Title: GFP-N-WASP interaction partners in mouse pancreatic cancer cells after 15 min of LPA stimulation

Lysophosphatidic acid (LPA) is a serum lipid that acts through the receptor LPAR1 as a chemoattractant for pancreatic cancer cells. N-WASP, an activator of Arp2/3-driven actin assembly, is proposed to control LPAR1 trafficking together with the endocytic adapter SNX18. N-WASP-deficient KPC-derived cells re-expressing GFP-tagged human N-WASP or GFP alone were stimulated with LPA for 15 minutes before GFP-Trap pull-down.

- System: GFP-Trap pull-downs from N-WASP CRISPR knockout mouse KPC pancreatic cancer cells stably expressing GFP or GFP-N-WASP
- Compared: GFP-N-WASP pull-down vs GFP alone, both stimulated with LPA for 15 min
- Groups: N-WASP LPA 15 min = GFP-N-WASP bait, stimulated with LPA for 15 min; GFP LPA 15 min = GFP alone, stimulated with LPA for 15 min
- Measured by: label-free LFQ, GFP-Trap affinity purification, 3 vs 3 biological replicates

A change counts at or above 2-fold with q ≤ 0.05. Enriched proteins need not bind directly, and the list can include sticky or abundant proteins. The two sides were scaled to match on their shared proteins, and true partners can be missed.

Of 987 proteins tested, 60 were enriched.

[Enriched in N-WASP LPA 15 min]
Protein MEMO1 (Memo1): 150×, 3/3 agree, q=0.02; WAS/WASL-interacting protein family member 2 (Wipf2): 140×, 3/3 agree, q=1e-05; Actin nucleation-promoting factor WASL (Wasl): 110×, 3/3 agree, q=6e-06; WAS/WASL-interacting protein family member 1 (Wipf1): 43×, 3/3 agree, q=0.0001; Sorting nexin-18 (Snx18): 15×, 3/3 agree, q=0.02; Rho guanine nucleotide exchange factor 7 (Arhgef7): 11×, 3/3 agree, q=0.02; ARF GTPase-activating protein GIT1 (Git1): 10×, 3/3 agree, q=0.02; Prolyl 3-hydroxylase 2 (P3h2): 5.4×, 3/3 agree, q=0.02; Putative RNA-binding protein Luc7-like 2 (Luc7l2): 3.6×, 3/3 agree, q=0.02; Large ribosomal subunit protein eL19 (Rpl19): 2.9×, 3/3 agree, q=0.03; Large ribosomal subunit protein eL36 (Rpl36): 2.8×, 3/3 agree, q=0.02; Large ribosomal subunit protein eL42 (Rpl36a): 2.8×, 3/3 agree, q=0.02; Large ribosomal subunit protein uL15 (Rpl27a): 2.8×, 3/3 agree, q=0.02; Protein strawberry notch homolog 2 (Sbno2/Sbno1): 2.6×, 2/2 agree, q=0.04; Large ribosomal subunit protein eL34 (Rpl34): 2.5×, 3/3 agree, q=0.02; Large ribosomal subunit protein eL43 (Rpl37a): 2.5×, 3/3 agree, q=0.02.
Large ribosomal subunit protein uL13 (Rpl13a): 2.5×, 3/3 agree, q=0.02; Large ribosomal subunit protein uL4 (Rpl4): 2.5×, 3/3 agree, q=0.02; Large ribosomal subunit protein uL29 (Rpl35): 2.5×, 3/3 agree, q=0.03; Myristoylated alanine-rich C-kinase substrate (Marcks): 2.5×, 3/3 agree, q=0.02; Large ribosomal subunit protein eL6 (Rpl6): 2.5×, 3/3 agree, q=0.02; Large ribosomal subunit protein eL28 (Rpl28): 2.4×, 3/3 agree, q=0.01; Large ribosomal subunit protein eL29 (Rpl29): 2.4×, 3/3 agree, q=0.04; Large ribosomal subunit protein eL18 (Rpl18): 2.4×, 3/3 agree, q=0.02; Large ribosomal subunit protein uL5 (Rpl11): 2.4×, 3/3 agree, q=0.03; Large ribosomal subunit protein uL2 (Rpl8): 2.4×, 3/3 agree, q=0.04; Bifunctional glutamate/proline--tRNA ligase (Eprs1): 2.4×, 3/3 agree, q=0.04; Isoleucine--tRNA ligase, cytoplasmic (Iars1): 2.3×, 3/3 agree, q=0.04; Large ribosomal subunit protein uL18 (Rpl5): 2.3×, 3/3 agree, q=0.02; Large ribosomal subunit protein uL16 (Rpl10/Rpl10l): 2.3×, 3/3 agree, q=0.03; Large ribosomal subunit protein eL14 (Rpl14): 2.3×, 3/3 agree, q=0.02; Large ribosomal subunit protein eL20 (Rpl18a): 2.3×, 3/3 agree, q=0.04.
Large ribosomal subunit protein eL21 (Rpl21): 2.2×, 3/3 agree, q=0.02; Large ribosomal subunit protein eL13 (Rpl13): 2.2×, 3/3 agree, q=0.03; Large ribosomal subunit protein uL3 (Rpl3): 2.2×, 3/3 agree, q=0.02; Large ribosomal subunit protein eL32 (Rpl32): 2.2×, 3/3 agree, q=0.04; Lysophospholipase-like protein 1 (Lyplal1): 2.2×, 2/2 agree, q=0.04; Large ribosomal subunit protein eL8 (Rpl7a): 2.2×, 3/3 agree, q=0.02; 2-aminoethanethiol dioxygenase (Ado): 2.2×, 3/3 agree, q=0.04; Lysine--tRNA ligase (Kars1): 2.2×, 3/3 agree, q=0.05; Hydroxyacylglutathione hydrolase, mitochondrial (Hagh): 2.2×, 3/3 agree, q=0.04; Eukaryotic translation initiation factor 2A (Eif2a): 2.2×, 3/3 agree, q=0.02; Large ribosomal subunit protein uL22 (Rpl17): 2.2×, 3/3 agree, q=0.03; Large ribosomal subunit protein uL1 (Rpl10a): 2.2×, 3/3 agree, q=0.03; Large ribosomal subunit protein uL11 (Rpl12): 2.2×, 3/3 agree, q=0.02; Probable ATP-dependent RNA helicase DDX5 (Ddx5): 2.2×, 3/3 agree, q=0.02; Large ribosomal subunit protein eL24 (Rpl24): 2.2×, 3/3 agree, q=0.04; Large ribosomal subunit protein uL10 (Rplp0): 2.1×, 3/3 agree, q=0.02.
Large ribosomal subunit protein eL33 (Rpl35a): 2.1×, 3/3 agree, q=0.03; Vigilin (Hdlbp): 2.1×, 3/3 agree, q=0.04; Proliferation-associated protein 2G4 (Pa2g4): 2.1×, 3/3 agree, q=0.04; Large ribosomal subunit protein eL22 (Rpl22): 2.1×, 3/3 agree, q=0.02; Elongation factor 1-beta (Eef1b): 2.1×, 3/3 agree, q=0.03; Aminoacyl tRNA synthase complex-interacting multifunctional protein 1 (Aimp1): 2.1×, 3/3 agree, q=0.05; Large ribosomal subunit protein uL23 (Rpl23a): 2×, 3/3 agree, q=0.04; Small ribosomal subunit protein eS6 (Rps6): 2×, 3/3 agree, q=0.02; ATP-dependent RNA helicase DDX1 (Ddx1): 2×, 3/3 agree, q=0.03; Large ribosomal subunit protein eL15 (Rpl15): 2×, 3/3 agree, q=0.02; Small ribosomal subunit protein uS17 (Rps11): 2×, 3/3 agree, q=0.03; Small ribosomal subunit protein uS15 (Rps13): 2×, 3/3 agree, q=0.05.

Besides the WIP proteins Wipf1 and Wipf2 and the Arhgef7–GIT1 complex, sorting nexin 18 (Snx18) is enriched about 15-fold, in line with an N-WASP–SNX18 link in receptor trafficking. MEMO1 is also strongly co-purified. The roughly 2- to 3-fold gains of ribosomal proteins, tRNA synthetases, vigilin and DDX1 look like common RNA-associated pull-down background.